# TATA-box-binding protein (TBP) in Homo sapiens [P20226]

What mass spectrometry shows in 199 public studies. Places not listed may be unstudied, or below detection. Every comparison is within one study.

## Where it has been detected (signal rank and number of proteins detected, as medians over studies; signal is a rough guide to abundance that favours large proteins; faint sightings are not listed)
- HMy2.C1R cells  #1900 of 7700 (1 study)
- OCI cells  #1400 of 2600 (1 study)
- neurons  #2200 of 5800 (1 study)
- double-positive cells  #2300 of 5800 (1 study)
- oral squamous cell carcinoma  #2200 of 4600 (1 study)
- Merkel cell carcinoma xenograft tumor (Homo sapiens with Mus musculus)  #3500 of 11000 (1 study)
- colon cancer cells  #2800 of 6100 (1 study)
- trophectoderm-like cells  #3300 of 8600 (1 study)
- iPSC-derived neurons  #3100 of 7500 (2 studies, 2400 to 3900)
- T cells  #2300 of 4000 (1 study)
- patient-derived tumoroids  #3100 of 6600 (1 study)
- A375R cells  #2800 of 5600 (1 study)
- LPS141 cells  #3100 of 6600 (1 study)
- neural progenitor cells  #3200 of 7300 (3 studies, 2000 to 5100)
- NALM-6 cells  #3400 of 8100 (1 study)
- SK-MEL-2 cells  #3100 of 6600 (1 study)
- MOLT-4 cells  #2800 of 5000 (1 study)
- skin tumor  #3200 of 6500 (1 study)
- U937 cells  #3400 of 7300 (1 study)
- SH-SY5Y cells  #3900 of 9400 (5 studies, 3300 to 5200)
- CD8+ CAR-T cells  #3300 of 6400 (1 study)
- BE(2)-C cells  #3600 of 7400 (1 study)
- CD4+CCR6+ T cells  #3000 of 5000 (1 study)
- MIA PaCa-2 cells  #3300 of 6100 (3 studies, 2700 to 3700)
- NCI-H2030 cells  #3400 of 6200 (1 study)
- OV81.2 cells  #3600 of 7200 (1 study)
- A673 cells  #3400 of 6300 (1 study)
- H460 cells  #3500 of 6500 (1 study)
- RKO cells  #3700 of 7300 (1 study)
- Jurkat cells  #3800 of 7600 (4 studies, 3300 to 4200)
- HEK293 cells  #3900 of 7700 (13 studies, middle half 3600 to 4400)
- lymphoma cell lines  #4200 of 9100 (1 study)
- HCT116 cells  #3700 of 7000 (8 studies, middle half 3600 to 4400)
- HMC3 cells  #4000 of 8200 (1 study)
- UM-UC-3 cells  #3200 of 5200 (1 study)
- RD cells  #4000 of 7700 (2 studies, 3400 to 4500)
- T-REx-293 cells  #4300 of 8900 (1 study)
- induced pluripotent stem cells  #4000 of 7900 (7 studies, 2700 to 5200)
- A375 cells  #4100 of 8000 (3 studies, 2500 to 4800)
- MDA-MB-231-LM2 cells  #3400 of 5600 (1 study)
- HAP1 cells  #4100 of 7800 (4 studies, 3200 to 4900)
- OV231 cells  #3900 of 7200 (1 study)
- CD4+ T cells  #4100 of 7700 (2 studies, 3700 to 4500)
- mobilized peripheral blood CD34+ cells  #4300 of 8300 (1 study)
- Caco-2 cells  #3900 of 7100 (2 studies, 3300 to 4600)
- SK-BR-3 cells  #3500 of 5600 (1 study)
- T47D cells  #3500 of 5600 (1 study)
- HEK293T cells  #4100 of 7600 (13 studies, middle half 3500 to 4600)
- fibroblasts  #4100 of 7600 (1 study)
- peripheral blood leukemia cells  #3600 of 5800 (1 study)
- LM2 cells  #4000 of 7100 (1 study)
- KM12 cells  #3900 of 6700 (1 study)
- neural stem cells  #4400 of 8400 (2 studies, 4200 to 4600)
- embryonic stem cells  #4400 of 8400 (2 studies, 3500 to 5300)
- blood neutrophils  #3400 of 5000 (1 study)
- K562 cells  #4100 of 7300 (9 studies, middle half 3500 to 4600)
- THP-1 cells  #3800 of 6100 (4 studies, 3600 to 4100)
- SW620 cells  #4000 of 6500 (1 study)
- MDA-MB-231 cells  #4300 of 7700 (7 studies, 2900 to 5500)
- iPSC-derived endothelial cells  #4100 of 6700 (1 study)
- prostate cancer cells  #4500 of 8400 (2 studies, 4400 to 4700)
- NCI-H660 cells  #4800 of 9500 (1 study)
- MCF7 cells  #4200 of 7200 (5 studies, 2800 to 5600)
- MCF10A cells  #4200 of 7300 (4 studies, 3300 to 6100)
- MelJuSo cells  #4100 of 6700 (1 study)
- SNU-C5 cells (Homo sapiens with Escherichia coli)  #4800 of 9100 (1 study)
- U2OS cells  #4400 of 7700 (4 studies, 3700 to 5400)
- HepG2 cells  #4500 of 8200 (9 studies, middle half 4000 to 4900)
- SNU-C5 cells  #4500 of 8000 (1 study)
- iPSC-derived dopaminergic neurons  #4700 of 8800 (1 study)
- LNCaP cells  #4400 of 7700 (2 studies, 3300 to 5500)
- MFM223 and MDA-MB-231 cells  #4200 of 6900 (1 study)
- IMR-90 cells  #4400 of 7500 (1 study)
- HUVEC  #4700 of 8500 (1 study)
- cervical squamous cell carcinoma cells  #4000 of 6300 (1 study)
- osteosarcoma cells  #4300 of 7100 (1 study)
- leukemic stem/progenitor cells  #4500 of 7800 (1 study)
- DLD-1 cells  #4900 of 9300 (2 studies, 4800 to 5100)
- BT-474 cells  #4000 of 6100 (3 studies, 3500 to 4100)
- A549 cells  #4600 of 8000 (6 studies, 3900 to 6000)
- HT-29 cells  #4900 of 9100 (3 studies, 3900 to 5000)
- MV4-11 cells  #4700 of 8100 (2 studies, 4200 to 5200)
- Huh7 cells  #4600 of 7600 (5 studies, 670 to 7000)
- HT-1080 cells  #4900 of 8500 (2 studies, 4400 to 5400)
- brain endothelial cells  #4900 of 8500 (1 study)
- melanoma cells  #4600 of 7400 (1 study)
- MEG-01 cells  #4600 of 7400 (1 study)
- giant cell tumor of bone cells  #4500 of 7000 (1 study)
- Caco-2 cells (Homo sapiens with Severe acute respiratory syndrome coronavirus 2)  #4600 of 7400 (1 study)
- OVCAR-3 cells  #5100 of 8700 (2 studies, 3800 to 6300)
- A2780 cells  #4700 of 7600 (2 studies, 4600 to 4900)
- kidney endothelial cells  #5000 of 8500 (1 study)
- SW1463 cells  #5100 of 8600 (1 study)
- lung endothelial cells  #5000 of 8500 (1 study)
- aortic endothelial cells  #5100 of 8600 (1 study)
- SUM159PT cells  #4400 of 6400 (3 studies, 3700 to 4500)
- MDA-MB-468 cells  #5000 of 8200 (2 studies, 3500 to 6500)
- medulloblastoma  #4700 of 7200 (1 study)
- liver endothelial cells  #5100 of 8400 (1 study)
- dermal fibroblasts  #4500 of 6400 (3 studies, 4000 to 4800)
- hESC-derived organoids  #4700 of 7200 (1 study)
- Calu-3 cells (Homo sapiens with Severe acute respiratory syndrome coronavirus 2)  #4800 of 7400 (1 study)
- iPSC-derived cardiomyocytes  #5900 of 11000 (1 study)
- A549 cells (Homo sapiens with Influenza A virus)  #5300 of 8800 (2 studies, 4600 to 6000)
- HFFF-TERT fibroblasts (Homo sapiens with Vaccinia virus)  #4700 of 6900 (2 studies, 3900 to 5500)
- HFFF-TERT fibroblasts  #4700 of 6900 (2 studies, 3900 to 5400)
- PSN1 cells  #5400 of 8900 (1 study)
- iPSC-derived neuronal cells  #5000 of 7600 (1 study)
- cultured cancer cells  #5200 of 8300 (1 study)
- Calu-3 cells  #4900 of 7400 (1 study)
- cardiac endothelial cells  #5300 of 8400 (1 study)
- KM12C cells  #4700 of 6800 (1 study)
- Panc-1 cells  #5100 of 7800 (3 studies, 2000 to 5100)
- iPSC-derived neural cells  #5300 of 8300 (1 study)
- H441 cells  #5000 of 7600 (1 study)
- LP-1 cells  #5200 of 8100 (1 study)
- blood outgrowth endothelial cells  #5300 of 8300 (1 study)
- D283 Med cells  #5700 of 9600 (1 study)
- PC-3 cells  #5200 of 7900 (2 studies, 4800 to 5700)
- 1BR3-hTERT cells  #5000 of 7400 (1 study)
- induced neurons  #5200 of 7600 (3 studies, 2800 to 5500)
- LS180 cells  #6200 of 11000 (1 study)
- OPM-2 cells  #5300 of 8100 (1 study)
- Huh7 cells (Homo sapiens with Severe acute respiratory syndrome coronavirus 2)  #5200 of 7600 (1 study)
- iPSC-derived astrocytes (Homo sapiens with JC polyomavirus)  #5300 of 7600 (1 study)
- 293T cells (Homo sapiens with Severe acute respiratory syndrome coronavirus 2)  #5300 of 7600 (1 study)
- HEK293 Flp-In cells  #5700 of 8400 (1 study)
- iPSC-derived macrophages  #6400 of 9100 (1 study)
- SK-MEL-28 cells  #7000 of 11000 (1 study)
- 1321N1 cells  #7000 of 11000 (1 study)

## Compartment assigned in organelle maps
- nucleus  NCI-H2009 cells, U2OS cells, iNeurons
- nucleus, including speckles  HCC827 cells, NCI-H322 cells, U251 cells

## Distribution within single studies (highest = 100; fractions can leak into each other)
- HepG2 cells 100, SNU-182 cells 82, HuH-1 cells 71, PLC/PRF/5 cells 70, down to HLE cells 12
- fractions of neural stem cells: nucleus 100, whole 54, cytosol 45

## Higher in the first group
- H9 human embryonic stem cells differentiating into induced neurons by NGN2 induction | day 2 vs day 0 of neuronal differentiation | 1.5-fold (n=2)
- H9 human embryonic stem cells differentiating into induced neurons by NGN2 induction | day 4 vs day 0 of neuronal differentiation | 1.5-fold (n=2)
- H9 human embryonic stem cells differentiating into induced neurons by NGN2 induction | day 6 vs day 0 of neuronal differentiation | 1.4-fold (n=2)
- H9 human embryonic stem cells differentiating into induced neurons by NGN2 induction | day 8 vs day 0 of neuronal differentiation | 1.6-fold (n=2); this study has 2 more such comparisons
- early-stage non-small cell lung cancer tumours | large cell neuroendocrine carcinoma vs adenocarcinoma | 1.6-fold (n=10)
- PMA-differentiated human THP-1 macrophages | MVA infection (12 h) vs mock-infected (12 h) | 1.4-fold (n=2)
- PMA-differentiated human THP-1 macrophages | MVA infection with cytosine arabinoside (12 h) vs mock-infected (12 h) | 1.3-fold (n=2)

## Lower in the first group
- human 1BR3-hTERT immortalized fibroblasts | 6 Gy irradiation (48 h) vs untreated, in PBRM1 knockout cells | 1.4-fold (n=2)
- differentiated epithelial cells of human colon organoids grown in vitro vs stem cells of human colon organoids grown in vitro | differentiated cells vs stem cells | 1.7-fold (n=3)
- human HCT116 cells | indisulam (24 h) vs DMSO | 1.5-fold (n=6)
- proliferative early-passage human IMR90 lung fibroblasts | Inflachromene (5 days) vs untreated | 1.6-fold (n=3)
- human iPSC-derived endothelial cells vs human induced pluripotent stem cells | iPSC-derived endothelial cells (day 21) vs undifferentiated iPSCs | 2.3-fold (n=3)
- human KOLF2.1J iPSCs differentiated into neurons in culture | day 10 of neuronal differentiation vs undifferentiated iPSCs | 2.8-fold (n=5)
- human KOLF2.1J iPSCs differentiated into neurons in culture | day 14 of neuronal differentiation vs undifferentiated iPSCs | 3.3-fold (n=5)
- human KOLF2.1J iPSCs differentiated into neurons in culture | day 21 of neuronal differentiation vs undifferentiated iPSCs | 3-fold (n=5)
- human KOLF2.1J iPSCs differentiated into neurons in culture | day 28 of neuronal differentiation vs undifferentiated iPSCs | 4.3-fold (n=5)
- human Ff-I01 iPSCs differentiated into hepatocyte-like cells in 2D culture | day 13 of differentiation vs day 0 iPSCs | 1.8-fold (n=3)
- human Ff-I01 iPSCs differentiated into hepatocyte-like cells in 2D culture | day 17 of differentiation vs day 0 iPSCs | 1.9-fold (n=2)
- human Ff-I01 iPSCs differentiated into hepatocyte-like cells in 2D culture | day 21 of differentiation vs day 0 iPSCs | 2.2-fold (n=3)
- human MCF10A cells | TGF-β1 (10 days) vs untreated | 1.3-fold (n=2)
- human MDA-MB-231 breast cancer cells | palbociclib (7 days) vs DMSO, in serum-containing medium | 2.1-fold (n=2)
- human MDA-MB-231 breast cancer cells | palbociclib (7 days) vs DMSO, serum-free medium for the last 24 h | 1.9-fold (n=3)
- pancreatic cells differentiated in vitro from human embryonic stem cell line HUES8 | day 59 duct-like organoids vs day 13 pancreatic progenitors | 1.4-fold (n=3)
- human PC3 prostate cancer cells vs human RWPE-1 benign prostate epithelial cells | PC3 prostate cancer cells vs benign RWPE-1 cells, both in MEM | 2-fold (n=3)
- human ReNcell neural stem cells differentiated into neurons | day 18 vs day 0 of neuronal induction, 2D culture | 1.4-fold (n=2)
- human SH-SY5Y neuroblastoma cells | differentiation for 10 days vs undifferentiated, wild type | 1.9-fold (n=3)
- human U251 glioblastoma cells under continuous temozolomide treatment | temozolomide for 6 days vs untreated | 1.9-fold (n=5)
- human UM-Chor1 chordoma cells expressing Cas9 | TBXT-inhibiting DARPin D4 vs control DARPin E3_5, both with non-targeting sgRNA | 1.6-fold (n=3)
- tissue-engineered human veins | reconditioning with whole blood vs decellularized | 1.4-fold (n=15)

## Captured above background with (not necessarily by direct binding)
- anti-IGF2BP3 or control IgG immunoprecipitates from human HCT116 cells | anti-IGF2BP3 pull-down vs control IgG, tunicamycin | 18-fold (n=3)
- GFP-Trap pull-downs from human HEK293 cells overexpressing EGFP-tagged constructs | EGFP-MAST1 truncation mast27 pull-down vs EGFP alone | quantified only in MAST1 trunc 27 (n=3)
- streptavidin-bead pull-downs from human HEK293T cell lysate | nucleosome pull-down vs empty beads | quantified only in nucleosome (n=3)
- streptavidin-bead pull-downs from human HEK293T cell lysate | chromatosome (unmodified H1.2) pull-down vs empty beads | quantified only in chromatosome unmodified (n=3)

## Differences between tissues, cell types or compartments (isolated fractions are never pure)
- Homo sapiens CD4+ T cells | nucleus vs cytosol, resting cells | 7-fold higher (n=3)
- Homo sapiens foreskin fibroblasts | nuclear vs cytoplasmic fraction, mock-infected | 13-fold higher (n=3)
- Homo sapiens HEK293F cells | nuclear fraction vs cytoplasmic fraction | 3.3-fold higher (n=4)
- Homo sapiens | HepG2 cells vs PH5CH hepatocytes | 2.6-fold higher (n=3)
- Homo sapiens | HUVECs vs iPSCs | 2.4-fold lower (n=3)
- human neural stem cells | nucleus vs whole cell input | 1.7-fold higher (n=4)
- human neural stem cells | nucleus vs cytosol | 2-fold higher (n=4)